== Mus musculus Liph (Lipase member H) ==

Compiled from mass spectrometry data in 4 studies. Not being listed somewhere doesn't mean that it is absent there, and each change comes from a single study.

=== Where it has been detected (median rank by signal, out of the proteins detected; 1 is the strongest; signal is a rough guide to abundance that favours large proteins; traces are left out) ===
large intestine  #3100 of 7300 (1 study)
small intestine  #4000 of 6900 (1 study)
stomach  #4100 of 7100 (1 study)
intestinal epithelial cells  #4800 of 7300 (1 study)
colon epithelial cells  #5100 of 7700 (1 study)